**LOC_Os03g01030 Expressed protein, Oryza sativa**

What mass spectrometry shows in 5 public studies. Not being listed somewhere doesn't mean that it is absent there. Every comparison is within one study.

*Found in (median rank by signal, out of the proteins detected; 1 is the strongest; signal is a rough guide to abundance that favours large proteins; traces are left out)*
* leaf — #250 of 1300 (3 studies, 120 to 3400)
* seedling — #750 of 4200 (1 study)
* leaf (Oryza sativa with Schizotetranychus oryzae) — #340 of 510 (1 study)
* shoot (Oryza sativa with Rhizoctonia solani) — #1400 of 4300 (1 study)
* shoot — #1500 of 4300 (1 study)